== 2-Hydroxyadipic acid ==

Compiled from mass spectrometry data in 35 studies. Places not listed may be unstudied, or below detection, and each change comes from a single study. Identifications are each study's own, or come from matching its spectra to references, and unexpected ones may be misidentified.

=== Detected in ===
• blood serum (Mus musculus): 6 studies
• blood serum (Homo sapiens): 3 studies
• skeletal muscle (Bos taurus): 2 studies
• urine (Homo sapiens): 2 studies
• blood plasma (Mus musculus): 2 studies
• feces (Mus musculus): 2 studies
• edible part (Allium sativum): 1 study
• edible part (Cicer arietinum): 1 study
• edible part (Daucus carota): 1 study
• edible part (Glycine max): 1 study
• blood serum (Homo sapiens with Plasmodium falciparum): 1 study
• liver (Homo sapiens): 1 study
• feces (Homo sapiens with microbial community): 1 study
• feces (Homo sapiens): 1 study
• fallopian tube epithelial cells (Homo sapiens): 1 study
• ovarian cancer cells (Homo sapiens): 1 study
• blood plasma (Homo sapiens): 1 study
• cerebrospinal fluid (Homo sapiens): 1 study
• lung (Mus musculus): 1 study
• blood plasma (Mus musculus with Plasmodium chabaudi): 1 study
• podocytes (Mus musculus): 1 study
• cecum (Mus musculus): 1 study
• heart (Mus musculus): 1 study
• cecal contents (Mus musculus): 1 study
• colon mucosa (Mus musculus): 1 study
• extensor digitorum longus muscle (Mus musculus): 1 study
• soleus muscle (Mus musculus): 1 study
• gastrocnemius muscle (Mus musculus): 1 study
• edible part (Ocimum basilicum): 1 study
• edible part (Olea europaea): 1 study
• rumen fluid (Ovis aries): 1 study
• edible part (Phaseolus vulgaris): 1 study
• hippocampus (Rattus norvegicus): 1 study
• right ventricle (Rattus norvegicus): 1 study
• blood plasma (Rattus norvegicus): 1 study
• edible part (Spinacia oleracea): 1 study
• edible part (Zea mays): 1 study
• feces (microbial community with Homo sapiens): 1 study

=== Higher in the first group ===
• Pgc1-alpha overexpression vs Tug1 knockdown alone [differentiated mouse podocyte cell line cells]: 1.7× (n=3)

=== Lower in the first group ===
• Plasmodium falciparum malaria vs before infection [serum of children]: 1.7× (n=99)
• amoxicillin vs vehicle [luminal contents of the distal small intestine of C57BL/6 mice]: 1.9× (n=6)
• pasture-finished vs grain-finished [cooked pectoralis profundus muscle of Black Angus cattle]: 1.6× (n=17)